# Gallus gallus ISG12(2) – Interferon alpha inducible protein 6

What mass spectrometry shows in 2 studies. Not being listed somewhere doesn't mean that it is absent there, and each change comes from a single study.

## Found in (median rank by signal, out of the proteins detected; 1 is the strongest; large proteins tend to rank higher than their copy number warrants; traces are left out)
bursa of Fabricius (Gallus gallus with Reticuloendotheliosis virus)	#2900 of 5600 (1 study)

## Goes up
susceptible H7N1 HPAIV-infected birds (48 h) vs uninfected controls [blood plasma of Ross 308 broiler chickens]: 6.9× (n=2)

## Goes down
resilient vs susceptible birds, 48 h after H7N1 HPAIV infection [blood plasma of Ross 308 broiler chickens]: 4.5× (n=2)